## Malignant T-cell-amplified sequence 1 (MCTS1) in Gallus gallus [Q5ZI42]

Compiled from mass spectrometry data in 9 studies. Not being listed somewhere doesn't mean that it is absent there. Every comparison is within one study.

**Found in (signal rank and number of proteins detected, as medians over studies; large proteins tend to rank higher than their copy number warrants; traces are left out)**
• brain  rank 1100 of 6300 (1 study)
• midbrain  rank 1400 of 5800 (1 study)
• egg tooth  rank 780 of 1400 (1 study)
• DF-1 cells (Gallus gallus with Infectious bursal disease virus)  rank 1200 of 2900 (1 study)
• upper beak epithelium  rank 1000 of 1500 (1 study)
• DF-1 cells  rank 1500 of 2800 (1 study)
• DT40 cells  rank 2200 of 5100 (2 studies, 1500 to 2800)
• liver  rank 2300 of 5300 (1 study)
• bursa of Fabricius (Gallus gallus with Reticuloendotheliosis virus)  rank 3400 of 5600 (1 study)

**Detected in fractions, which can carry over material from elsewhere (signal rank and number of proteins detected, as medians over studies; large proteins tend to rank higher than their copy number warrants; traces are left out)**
• DT40 cells, chromatin  rank 1500 of 5700 (1 study)

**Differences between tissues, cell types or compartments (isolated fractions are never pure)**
• migrasomes (trypsin) vs cell body — Gallus gallus embryo cells — 1.4x lower (n=2)